== YIPF2 Protein YIPF2 in Homo sapiens ==

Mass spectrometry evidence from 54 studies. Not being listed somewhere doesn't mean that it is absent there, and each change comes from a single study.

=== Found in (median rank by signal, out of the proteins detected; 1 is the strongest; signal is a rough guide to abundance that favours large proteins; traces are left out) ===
- jejunal enteroids: #1100 of 6700 (1 study)
- HMC3 cells: #1700 of 8200 (1 study)
- jejunal enterocytes: #2200 of 6200 (1 study)
- hepatic progenitor cells: #1700 of 3400 (1 study)
- articular chondrocytes: #2600 of 7200 (1 study)
- intestinal epithelial cell monolayers: #2300 of 5500 (1 study)
- intestinal organoid monolayers (Homo sapiens with microbial community): #2600 of 6300 (1 study)
- jejunal mucosa: #2700 of 6400 (1 study)
- NCI-H660 cells: #3400 of 9500 (1 study)
- peripheral blood leukemia cells: #2700 of 5600 (1 study)
- TT cells: #3300 of 8100 (1 study)
- HepAD38 cells: #2500 of 4400 (1 study)
- Caco-2 cells: #2900 of 5200 (1 study)
- Merkel cell carcinoma xenograft tumor (Homo sapiens with Mus musculus): #4400 of 11000 (1 study)
- PANC-1 cells: #3800 of 7800 (1 study)
- KYSE-270 cells: #4100 of 8300 (1 study)
- enteroids: #3600 of 6300 (1 study)
- iPSC-derived macrophages: #4300 of 9100 (1 study)
- NCI-H1975 cells: #4100 of 7900 (1 study)
- dermal fibroblasts: #4000 of 7500 (2 studies, 3700 to 4300)
- pancreatic islets: #3800 of 6900 (1 study)
- AMO-1 cells: #3400 of 5300 (1 study)
- ovarian tumor: #4600 of 8900 (1 study)
- HEK293 cells: #4000 of 6600 (4 studies, 2600 to 5400)
- PC-3 cells: #4100 of 7100 (2 studies, 3500 to 4800)
- RCC4 cells: #4000 of 6300 (1 study)
- A431 cells: #4600 of 7900 (1 study)
- MCF7 cells: #4400 of 7300 (3 studies, 2800 to 5000)
- PSN1 cells: #4900 of 8900 (1 study)
- T-REx-293 cells: #5000 of 8900 (1 study)
- HCT116 cells: #4300 of 6700 (2 studies, 4100 to 4600)
- liver sinusoidal endothelial cells: #4400 of 6800 (1 study)
- Ramos cells: #4500 of 6800 (1 study)
- LNCaP cells: #5100 of 8800 (1 study)
- SU.86.86 cells: #4800 of 7900 (1 study)
- cultured cancer cells: #5000 of 8300 (1 study)
- COR-L24 cells: #5100 of 8500 (1 study)
- SK-MEL-2 cells: #5000 of 8000 (1 study)
- LPS141 cells: #5400 of 8200 (1 study)
- K562 cells: #5200 of 7500 (1 study)
- lentoid bodies: #5600 of 8700 (1 study)
- BLM cells: #5400 of 7700 (1 study)
- prostate cancer cells: #6300 of 9600 (1 study)

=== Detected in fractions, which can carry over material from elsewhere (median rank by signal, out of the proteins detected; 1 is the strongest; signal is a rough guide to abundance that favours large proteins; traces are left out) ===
- NB-EBC1 cells, plasma membrane: #540 of 5000 (1 study)
- SK-N-AS cells, plasma membrane: #610 of 4400 (1 study)
- ARPE-19 cells, late endosomes: #510 of 2400 (1 study)
- myoblasts, membranes: #630 of 3000 (1 study)
- NBL-S cells, plasma membrane: #930 of 4800 (1 study)
- neuroblastoma xenograft, plasma membrane: #910 of 3300 (1 study)
- NLF cells, plasma membrane: #1200 of 4300 (1 study)
- SH-SY5Y cells, plasma membrane: #1300 of 4600 (1 study)
- SK-N-BE(2)-C cells, plasma membrane: #1400 of 4900 (1 study)

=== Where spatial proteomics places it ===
- Golgi apparatus, including endosome and lysosome: HCC827 cells, MCF7 cells, NCI-H322 cells, U251 cells
- ribosome (UniProt gives Golgi and late endosome membrane): SGBS adipocytes

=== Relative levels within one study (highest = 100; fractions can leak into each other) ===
- HCC70 cells 100, HCC1187 cells 66, HCC1569 cells 61, HCC1937 cells 59, down to LCC2 cells 40
- HCC1419 cells 100, HCC38 cells 56, MCF7 cells 53, BT-20 cells 45, down to CAL-51 cells 32
- ALL-PO cells 100, NALM-16 cells 98, CCRF-CEM cells 77, PEER cells 77, down to KARPAS-45 cells 18
- TT cells 100, KYSE-270 cells 62, COR-L24 cells 39, SU.86.86 cells 37
- NCI-H1975 cells 100, MCF7 cells 83, A431 cells 73, SK-MEL-2 cells 59, down to Jurkat cells 34

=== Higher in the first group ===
- human induced pluripotent stem cells differentiated into keratinocytes in culture; day 17 of differentiation vs day 0: 1.9x (n=5)
- human jejunal enteroids derived from adult stem cells; apical-out suspension culture vs Matrigel culture, both in differentiation medium for 6 days: 2.2x (n=4)
- human LNCaP cells; compound T (48 h) vs DMSO: 1.7x (n=3)
- human MCF-7 breast cancer cells; FGF2 (24 h) vs control: 1.5x (n=3)
- human MCF-7 breast cancer cells; FGF4 (24 h) vs control: 1.6x (n=3)
- human MCF7 breast cancer cells; tamoxifen-resistant (TAMR) vs parental, both serum-starved and unstimulated: 1.9x (n=3)
- human MDA-MB-231BR breast cancer cells; Plasmax vs DMEM culture medium: quantified only in Plasmax (n=3)
- human NCI-H660 cells; compound T (48 h) vs DMSO: 1.7x (n=3)
- human PaTu-8902 pancreatic cancer cells; 500 nM brequinar (7 days) vs DMSO: 1.3x (n=3)
- human PaTu-8902 pancreatic cancer cells; 5 uM brequinar (7 days) vs DMSO: 1.7x (n=3)
- in vitro differentiated human SGBS adipocytes; 10 µM TBBPA vs DMSO (8 days): 1.7x (n=4)
- in vitro differentiated human SGBS adipocytes; 10 µM TCBPS vs DMSO (8 days): 1.7x (n=4)
- human SH-SY5Y neuroblastoma cells; differentiation for 10 days vs undifferentiated, wild type: 1.6x (n=3)

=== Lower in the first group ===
- human stem cell-derived lung alveolar type II epithelial cells; nsp15 K290A EndoU mutant vs wild-type SARS-CoV-2 (72 h): 2.3x (n=3)
- hepatic progenitor cells (day 9 of differentiation) derived from human embryonic stem cells; HNF4A DNA-binding domain deletion vs wild type, at day 9: quantified only in Day 9 WT (n=4)
- human induced pluripotent stem cells 201B7 vs human dermal fibroblasts HDF1388 in culture; iPSC 201B7 vs parental dermal fibroblasts: 2.2x (n=3)
- human induced pluripotent stem cells differentiated into keratinocytes in culture; passage 0 vs day 17 of differentiation: 1.6x (n=5)
- early-stage non-small cell lung cancer tumours; squamous cell carcinoma vs adenocarcinoma: 1.3x (n=32)
- early-stage non-small cell lung cancer tumours; large cell neuroendocrine carcinoma vs adenocarcinoma: 1.4x (n=10)
- human PC-3 prostate cancer cells; long-term zinc treatment vs untreated: 1.5x (n=3)

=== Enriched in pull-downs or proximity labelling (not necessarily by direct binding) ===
- StcE E447D mucin pull-downs from human Capan-2 pancreatic cancer cell lysate vs human Capan-2 pancreatic cancer cell lysate; StcE E447D pull-down vs unenriched lysate: 56x (n=3)
- cell surface of human 293T cells; biotinylated glycoproteins vs non-biotinylated background, TECPR2 mutant cells: quantified only in MUT surface (n=4)
- StcE E447D mucin pull-downs from human OVCAR-3 ovarian cancer cell lysate vs human OVCAR-3 ovarian cancer cell lysate; StcE E447D pull-down vs unenriched lysate: 170x (n=3)
- StcE E447D mucin pull-downs from human SK-BR-3 breast cancer cell lysate vs human SK-BR-3 breast cancer cell lysate; StcE E447D pull-down vs unenriched lysate: 3200x (n=3)